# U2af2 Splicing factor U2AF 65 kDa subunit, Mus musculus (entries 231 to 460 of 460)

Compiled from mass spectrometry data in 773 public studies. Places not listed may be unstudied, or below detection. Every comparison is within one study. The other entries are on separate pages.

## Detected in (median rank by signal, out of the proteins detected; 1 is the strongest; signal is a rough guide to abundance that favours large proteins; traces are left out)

hematopoietic stem cells: no. 740 of 1500 (3 studies, 120 to 980)
lens: no. 1000 of 3100 (2 studies, 960 to 1100)
striatum: no. 1400 of 5400 (8 studies, middle half 1000 to 1700)
frontal cortex: no. 1400 of 5400 (2 studies, 900 to 1900)
dorsal root ganglion: no. 1700 of 7900 (3 studies, 1400 to 2100)
monocytic MDSCs: no. 830 of 1900 (1 study)
gonadal adipose tissue: no. 1600 of 6400 (1 study)
brain: no. 1400 of 5500 (38 studies, middle half 1200 to 2000)
visceral adipose tissue: no. 1600 of 6300 (2 studies, 1400 to 1700)
morula: no. 1100 of 3300 (3 studies, 840 to 1800)
dorsal root ganglion macrophages: no. 850 of 1900 (1 study)
primary hepatocytes: no. 1400 of 4900 (2 studies, 1300 to 1500)
RIL-175 cells: no. 890 of 1900 (1 study)
prostate: no. 1200 of 3100 (2 studies, 1100 to 1200)
thoracic aorta: no. 1800 of 7900 (1 study)
gastrocnemius muscle: no. 1200 of 3400 (3 studies, 1100 to 1800)
subcutaneous white adipose tissue: no. 1600 of 6100 (3 studies, 1600 to 1700)
Paneth cells (Mus musculus with Salmonella enterica): no. 1400 of 4600 (1 study)
bone marrow-derived dendritic cells: no. 1100 of 2900 (2 studies, 560 to 1700)
colon crypt stem cells: no. 840 of 1600 (1 study)
activated CD4+ T cells: no. 1400 of 4600 (2 studies)
alveolar type 2 cells: no. 1300 of 3700 (1 study)
prefrontal cortex: no. 1600 of 5600 (4 studies, 1100 to 1700)
mixed forebrain culture: no. 1200 of 3300 (1 study)
8-cell embryo: no. 1300 of 3900 (2 studies, 1200 to 1500)
epididymal white adipose tissue: no. 1600 of 5500 (4 studies, 960 to 2400)
Paneth cells: no. 1500 of 4600 (1 study)
EpH4 cells: no. 920 of 1800 (1 study)
aortic root: no. 1100 of 2400 (1 study)
thalamus: no. 2000 of 8800 (1 study)
lung tumor-derived cells: no. 930 of 1800 (1 study)
diaphragm: no. 1700 of 6100 (1 study)
trachea: no. 790 of 1300 (1 study)
colon (Mus musculus with Citrobacter rodentium): no. 1500 of 4700 (1 study)
C2C12 myoblasts: no. 930 of 1700 (1 study)
colon secretory progenitor cells: no. 760 of 1100 (1 study)
colon absorptive progenitor cells: no. 920 of 1600 (1 study)
liver: no. 1600 of 4800 (83 studies, middle half 1300 to 1800)
hypothalamus: no. 1800 of 6200 (6 studies, 1200 to 2300)
synovial fluid: no. 1000 of 2000 (1 study)
colon enterocytes: no. 880 of 1500 (1 study)
peritoneal mast cells: no. 1600 of 4700 (1 study)
kidney (Mus musculus with Mouse kidney parvovirus): no. 1100 of 2100 (1 study)
brown adipose tissue: no. 1600 of 4700 (8 studies, middle half 1500 to 1700)
motor cortex: no. 1100 of 2100 (1 study)
left ventricle: no. 1700 of 4800 (5 studies, 1400 to 2100)
muscle: no. 1400 of 3500 (2 studies, 1200 to 1700)
tendon: no. 1300 of 3000 (2 studies, 1100 to 1600)
oocytes: no. 1500 of 3600 (4 studies, 940 to 2000)
cortico-hippocampal neurons: no. 1500 of 3800 (1 study)
sciatic nerve: no. 2000 of 6400 (5 studies, 1200 to 2500)
hippocampus: no. 1700 of 4400 (36 studies, middle half 1300 to 1900)
heart: no. 1600 of 4300 (26 studies, middle half 1300 to 2100)
right atrium: no. 1900 of 5500 (2 studies, 1300 to 2500)
induced regulatory T cells: no. 1600 of 3800 (1 study)
right ventricle: no. 1800 of 4900 (3 studies, 1500 to 2600)
skeletal muscle: no. 1600 of 3700 (11 studies, middle half 1400 to 1900)
muscle-tendon junction: no. 1500 of 3400 (1 study)
blood plasma: no. 1300 of 2400 (1 study)
cortex: no. 1700 of 4200 (3 studies, 1500 to 4600)
aorta: no. 1800 of 4400 (3 studies, 1400 to 2900)
bone marrow-derived macrophages (Mus musculus with Mycobacterium avium): no. 1200 of 2100 (1 study)
subcutaneous adipose tissue: no. 2100 of 6200 (2 studies, 1900 to 2300)
tibialis anterior muscle: no. 1500 of 3000 (1 study)
pulmonary artery smooth muscle cells: no. 1300 of 2200 (1 study)
adipose tissue: no. 2200 of 6500 (1 study)
soleus muscle: no. 1900 of 4900 (4 studies, 1500 to 2400)
triceps brachii muscle: no. 1200 of 2000 (1 study)
corpus callosum: no. 2000 of 5100 (2 studies, 1700 to 2300)
oocytes and preimplantation embryos: no. 1400 of 2600 (1 study)
cultured hippocampal neurons: no. 1900 of 4400 (1 study)
left atrium: no. 2000 of 5300 (2 studies, 1400 to 2700)
quadriceps muscle: no. 1900 of 4700 (2 studies, 1300 to 2600)
kidney tubules: no. 2200 of 6100 (2 studies, 2000 to 2400)
intestinal crypts: no. 1800 of 3800 (2 studies, 1400 to 2200)
spinal cord: no. 1700 of 3400 (4 studies, 990 to 1900)
nucleus accumbens: no. 1300 of 1900 (3 studies, 980 to 1800)
cardiomyocytes: no. 2200 of 5800 (2 studies, 2000 to 2500)
renal proximal tubule cells: no. 1300 of 2000 (1 study)
extensor digitorum longus muscle: no. 1800 of 3400 (2 studies, 1000 to 2500)
medial prefrontal cortex: no. 1600 of 2400 (1 study)
ventral tegmental area: no. 1900 of 3200 (1 study)
heart left ventricle: no. 2300 of 4600 (4 studies, 850 to 2400)
superior mesenteric artery: no. 1600 of 2400 (1 study)
full-grown oocytes: no. 2000 of 3400 (1 study)
bone marrow-derived dendritic cells (Mus musculus with Murine coronavirus): no. 1700 of 2600 (1 study)
dentate gyrus: no. 3100 of 4700 (1 study)

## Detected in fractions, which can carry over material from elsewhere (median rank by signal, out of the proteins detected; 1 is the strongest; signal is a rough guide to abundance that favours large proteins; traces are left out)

embryonic stem cells, nuclear extract: no. 83 of 3200 (2 studies, 82 to 84)
early differentiated embryonic stem cells, chromatin: no. 96 of 4200 (1 study)
embryonic stem cells, chromatin: no. 100 of 3400 (6 studies, 26 to 260)
pluripotent stem cells, chromatin: no. 140 of 5600 (1 study)
epiblast stem cells, chromatin: no. 120 of 4000 (1 study)
liver, nucleus: no. 110 of 2800 (1 study)
liver, pericentric heterochromatin: no. 110 of 2100 (1 study)
pachytene/diplotene/diakinesis spermatocytes, chromatin: no. 110 of 2000 (1 study)
iKras PDAC cells, RNA-bound proteins (OOPS interface): no. 120 of 2200 (1 study)
embryonic fibroblasts, chromatin gradient fraction 5: no. 65 of 570 (1 study)
C2C12 cells, nucleus: no. 210 of 5800 (1 study)
embryonic stem cells, nucleus: no. 180 of 4200 (3 studies, 130 to 180)
brain endothelial cells, extracellular vesicles: no. 210 of 4900 (1 study)
brain, nucleus: no. 180 of 3100 (1 study)
mesothelial cells, membranes: no. 330 of 6000 (1 study)
embryonic fibroblasts, chromatin gradient fraction 4: no. 200 of 1900 (1 study)
retina outer nuclear layer, outer nuclear layer: no. 260 of 3200 (1 study)
embryonic fibroblasts, chromatin gradient fraction 2: no. 220 of 1900 (1 study)
C2C12 cells, cytoplasm: no. 440 of 6900 (1 study)
small intestinal epithelial cells, membranes: no. 470 of 6400 (1 study)
embryonic stem cells, mitotic chromosomes: no. 350 of 3100 (1 study)
hepatic stellate cells, membranes: no. 400 of 3900 (1 study)
brain, RNA-bound proteins (XRNAX): no. 160 of 670 (1 study)
brain, pericentric heterochromatin: no. 360 of 2800 (1 study)
leptotene/zygotene spermatocytes, chromatin: no. 280 of 1700 (1 study)
liver, nuclear extract: no. 560 of 6500 (1 study)
Neuro-2a cells, insoluble fraction: no. 200 of 800 (1 study)
embryonic fibroblasts, chromatin gradient fraction 3: no. 260 of 990 (1 study)
dental epithelium, nucleus: no. 370 of 2000 (1 study)
bone marrow, membranes: no. 770 of 8500 (1 study)
frontal cortex, synaptosomes: no. 460 of 3000 (1 study)
cortical neuron soma, soma: no. 660 of 5800 (1 study)
embryonic stem cells, cytosol: no. 500 of 3300 (1 study)
bone marrow, cytoplasm: no. 740 of 7300 (1 study)
stem cells, chromatin: no. 580 of 4300 (1 study)
B16-F10 cells, protein aggregates: no. 340 of 1400 (1 study)
gonadal white adipocytes, culture medium: no. 760 of 6900 (1 study)
M1 myeloid leukemia cells, cell surface: no. 290 of 990 (1 study)
spleen, integral membranes: no. 440 of 2200 (1 study)
J774 macrophages, light membranes: no. 520 of 3100 (1 study)
kidney, nuclear extract: no. 800 of 7200 (1 study)
pancreas, soluble fraction: no. 640 of 4000 (1 study)
macrophages, ribosomes: no. 390 of 1400 (1 study)
cancer-associated fibroblasts, culture medium: no. 610 of 3400 (1 study)
embryonic fibroblasts, culture medium: no. 490 of 2300 (2 studies, 160 to 830)
splenic dendritic cells, plasma membrane: no. 380 of 1400 (1 study)
cortical cultures, culture medium: no. 520 of 2500 (1 study)
pancreatic cancer cells, culture medium: no. 570 of 2800 (1 study)
bone marrow neutrophils, neutrophil extracellular traps: no. 750 of 4600 (1 study)
iKras PDAC cells, OOPS organic phase: no. 590 of 2800 (1 study)
lung, nuclear extract: no. 960 of 7400 (1 study)
forebrain excitatory neurons, nucleus: no. 530 of 2100 (1 study)
retina, membranes: no. 750 of 4200 (1 study)
cortical cultures, culture medium (Mus musculus with Human alphaherpesvirus 1): no. 590 of 2600 (1 study)
liver, extracellular matrix: no. 620 of 2800 (1 study)
small intestinal epithelial cells, cytosol: no. 830 of 4900 (1 study)
bone marrow neutrophils, neutrophil extracellular traps (Mus musculus with SFTS virus): no. 770 of 4200 (1 study)
8661 pancreatic cancer cells, culture medium: no. 720 of 2600 (1 study)
heart left ventricle, soluble fraction: no. 880 of 3800 (1 study)
retina photoreceptor segments, photoreceptor segments: no. 820 of 3000 (1 study)
MH-S cells, extracellular vesicles: no. 1100 of 4300 (1 study)
T-cell blasts, exosomes: no. 980 of 3500 (1 study)
mesothelial cells, cytosol: no. 1100 of 4200 (1 study)
brain microvessels, microvascular fragments: no. 1600 of 9100 (1 study)
brain and spinal cord, myelin: no. 1100 of 4400 (1 study)
cerebral cortex, cytosol: no. 1600 of 8200 (1 study)
embryonic fibroblasts, membranes: no. 1100 of 3700 (1 study)
hippocampus, cytosol: no. 1700 of 7800 (1 study)

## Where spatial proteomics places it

nucleus: liver, RAW264.7 cells
nucleus, non-chromatin: E14TG2a cells

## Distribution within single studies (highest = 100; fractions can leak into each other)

spleen 100, kidney 77, lung 65, telencephalon 59, down to heart 48
thymus 100, spleen 58, lung 3
blastocyst 100, 8-cell embryo 37, morula 33, 4-cell embryo 30, down to MII oocytes 26
liver pericentric heterochromatin 100, liver nucleus 82, brain nucleus 52, brain pericentric heterochromatin 18
microglia 100, BV-2 cells 52, cultured microglia 39
large intestine 100, bone marrow 83, small intestine 74, spleen 72, down to skeletal muscle 31
paw skin 100, dorsal root ganglion 53, dorsal spinal cord 35, sciatic nerve 31
fractions of neural stem cells: nucleus 100, whole 30, cytosol 22
fractions of 4T1 cells: large extracellular vesicles 100, small extracellular vesicles 74, 2800 g pellet 65, blebbisomes 31, down to motile vesicles 17

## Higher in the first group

trametinib plus nintedanib (3 days) vs untreated [secreted proteins in concentrated culture supernatant of mouse 9091 pancreatic cancer cells]: 2.6-fold (n=3)
trametinib plus nintedanib (7 days) vs untreated [secreted proteins in concentrated culture supernatant of mouse 9091 pancreatic cancer cells]: 2.8-fold (n=3)
blastocyst vs full-grown oocyte [blastocysts from C57BL/6J female x PWK/PhJ male mice, cultured in vitro from 8-cell embryos vs full-grown oocytes of C57BL/6J female mice]: 20-fold (n=2)
heterozygous Chchd10 mutant knock-in vs wild type [heart tissue of mice]: 1.3-fold (n=4)
unilateral ureteral obstruction vs sham operation [kidney of adult mice]: 24-fold (n=5)
Apc/Smad4 intestinal cancer cachexia vs wild-type littermates, females [liver of C57BL/6N-background mice]: 1.4-fold (n=2)
SEKI melanoma xenograft cachexia vs tumour-free controls, females [liver of BALB/c nude mice]: 1.3-fold (n=2)
Pkp2 conditional knockout vs control [right ventricle of mice]: 1.3-fold (n=5)
smooth muscle-specific LRP1 knockout vs wild type [superior mesenteric artery of 14-week-old mice]: 1.6-fold (n=4)
proximal tubule megalin deletion vs Cre-negative control, before cardiac arrest and CPR [24 h urine collections from adult LRP2(fl/fl);apoE-Cre mice]: 3.5-fold (n=2)

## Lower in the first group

low-quality vs standard-quality feeder layer, medium at 16 h [conditioned medium of lethally irradiated mouse 3T3-J2 fibroblast feeder cells]: 2.8-fold (n=3)
4 weeks vs 1 week of age [brain of C57BL/6J mice]: 1.6-fold (n=9)
3 months vs 1 month old, wild type [crude synaptic vesicle fraction from brains of mice]: 2.3-fold (n=3)
transfected Kdo2-lipid A (1 ng/mL, 24 h) vs untreated [immortalized bone-marrow-derived macrophages from mice]: 1.7-fold (n=3)
4 weeks vs 1 week of age [kidney of C57BL/6J mice]: 2-fold (n=10)
Cln3Δex7/8 homozygous vs control, at 12 months of age [acutely isolated (CD11b MACS) microglia from mice]: 1.6-fold (n=4)
valinomycin vs vehicle [mouse NIH-3T3 fibroblasts]: 2.1-fold (n=3)
postnatal day 5 vs day 2 [oocytes isolated from mouse ovaries]: 1.5-fold (n=6)
postnatal day 15 vs day 10 [oocytes isolated from mouse ovaries]: 2.5-fold (n=6)
postnatal day 21 vs day 15 [oocytes isolated from mouse ovaries]: 1.5-fold (n=6)
beta-cell Vps41 knockout vs floxed control [pancreatic islets of female mice]: 1.6-fold (n=3)
IFN-γ activation vs resting [phagosomes isolated from RAW264.7 mouse macrophages]: 2-fold (n=3)
14-week-old vs 4-week-old females [sciatic nerve of C57BL/6J mice]: 1.5-fold (n=3)
old vs young [back skin of mice]: 1.4-fold (n=4)

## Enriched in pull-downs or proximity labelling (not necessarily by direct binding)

anti-EZH2 pull-down vs IgG control [immunoprecipitates from the cytoplasmic fraction of mouse B16 melanoma cells]: quantified only in EZH2 IP (n=3)
anti-RBM5 rabbit antibody pull-down vs no-antibody control, wild type [brain tissue of wild-type and R6/2 Huntington's disease model mice, co-immunoprecipitation]: 3.2-fold (n=4)
UV cross-linked vs non-cross-linked, wild type [RNA-bound peptides from brain cells of 12-week-old wild-type and R6/2 Huntington's disease model mice]: 14-fold (n=5)
UV cross-linked vs non-cross-linked, R6/2 model [RNA-bound peptides from brain cells of 12-week-old wild-type and R6/2 Huntington's disease model mice]: 26-fold (n=5)
ID4 pull-down vs IgG control [anti-ID4 pull-downs from mouse Comma-Dβ mammary epithelial cells vs anti-IgG pull-downs from mouse Comma-Dβ mammary epithelial cells]: 2.3-fold (n=6)
Myc-BirA*-TRIM9 deltaRING pull-down vs Myc-BirA* alone [streptavidin pull-downs of biotinylated proteins from cultured mouse embryonic cortical neurons]: 2.6-fold (n=2)
Myc-BirA*-TRIM67 deltaRING pull-down vs Myc-BirA* alone [streptavidin pull-downs of biotinylated proteins from cultured mouse embryonic cortical neurons]: 9.3-fold (n=2)
MECP2 BioID pull-down vs luciferase BioID control [BioID streptavidin pull-downs from cultured mouse cortical neurons]: 2.1-fold (n=3)
TRF2 ChIP vs IgG ChIP [ChIP pull-downs of crosslinked chromatin from mouse R1E embryonic stem cells]: 2.3-fold (n=4)
EU-labelled vs no-EU control, 0 h of NANOG degradation [EU-RNA click-chemistry pull-downs from mouse embryonic stem cells]: quantified only in EU 0 h (n=3)
EU-labelled vs no-EU control, 2 h of NANOG degradation [EU-RNA click-chemistry pull-downs from mouse embryonic stem cells]: 10-fold (n=3)
EU-labelled vs no-EU control, 6 h of NANOG degradation [EU-RNA click-chemistry pull-downs from mouse embryonic stem cells]: 17-fold (n=3)
TRF2 ChIP vs IgG ChIP [ChIP pull-downs of crosslinked chromatin from mouse liver]: 26-fold (n=4)
5'tRF-Glu(CTC) mimic pull-down vs scrambled RNA pull-down [RNA pull-downs from mouse MIN6 insulinoma cells]: 5.3-fold (n=4)
pSer2-RNAPII pull-down vs IgG control [anti-pSer2-RNAPII immunoprecipitates from mouse embryonic fibroblasts vs anti-IgG control immunoprecipitates from mouse embryonic fibroblasts]: 3.6-fold (n=3)
Biotin-pd7SK pull-down vs scrambled Biotin-scr control [streptavidin pull-downs with biotinylated RNA oligonucleotides from lysate of mouse NSC-34 cells]: 3.8-fold (n=3)
RNA:ISD hybrid vs single-stranded ISD DNA [nucleic acid affinity pull-downs from lysates of mouse RAW 264.7 macrophages]: 3.2-fold (n=4)

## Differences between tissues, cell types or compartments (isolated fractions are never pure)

MoVes vs small EVs [extracellular vesicles from mouse 4T1 breast cancer cells]: 3.8-fold lower (n=3)
MoVes vs large EVs [extracellular vesicles from mouse 4T1 breast cancer cells]: 6.7-fold lower (n=3)
brain capillary fraction vs whole brain lysate [Mus musculus]: 1.8-fold higher (n=4)
isolated brain endothelial cells vs full brain tissue [Mus musculus]: 2-fold higher (n=4)
cerebellum vs frontal cortex [Mus musculus]: 1.5-fold higher (n=8)
dentate gyrus granule cells vs CA pyramidal cells [Mus musculus]: 2-fold higher (n=2)
nuclear extract vs cytosolic fraction [fractions of E14 mouse embryonic stem cells]: 4-fold higher (n=2)
kidney vs liver, ZT4 [Mus musculus nuclear extract]: 1.5-fold lower (n=3)
liver vs kidney [Mus musculus]: 1.5-fold lower (n=4)
lung vs liver, ZT7 [Mus musculus nuclear extract]: 2.1-fold lower (n=3)
nucleus vs whole cell input [mouse neural stem cells]: 3.3-fold higher (n=4)
nucleus vs cytosol [mouse neural stem cells]: 4.3-fold higher (n=4)
outer nuclear layer vs photoreceptor segments, in control mice [Mus musculus]: 4-fold higher (n=6)
TIS vs parental cell lysate [Mus musculus T-cell blasts]: 18-fold lower (n=3)
exosomes vs parental cell lysate [Mus musculus T-cell blasts]: 260-fold lower (n=3)
exosomes vs parental cell lysate [Mus musculus T-cell blasts]: 2.2-fold lower (n=3)
thymus vs spleen [Mus musculus]: 1.5-fold higher (n=3)

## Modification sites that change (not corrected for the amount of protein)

S2 phosphorylation (P26369): long-acting glucagon analogue vs vehicle, chow diet [liver of mice]: 1.8-fold higher (n=4)
S28 and/or S30 and/or S32 phosphorylation (P26369): dexamethasone vs untreated, both insulin-stimulated [mouse 3T3-L1 adipocytes differentiated in culture]: 2.3-fold higher (n=4)
S55 phosphorylation (P26369): high KCl (56 mM, 5 min) vs low KCl (5.6 mM, 5 min) [cultured hippocampal neurons from mouse embryos (DIV21)]: 1.7-fold higher (n=4)
S79 phosphorylation (P26369): JAK2 V617F vs wild-type JAK2, both untreated [mouse Ba/F3 pro-B cells expressing JAK2]: 1.6-fold lower (n=4)
S79 phosphorylation (P26369): MEK inhibitor vs DMSO [mouse Ba/F3 pro-B cells expressing JAK2 V617F]: 2.4-fold lower (n=4)
S79 phosphorylation (P26369): hepatocyte Lkb1 knockout vs wild type, fasted [liver of adult male fasted mice with inducible hepatocyte-specific Lkb1 deletion or Cre-negative Lkb1 flox littermate controls]: quantified only in WT fasted (n=4)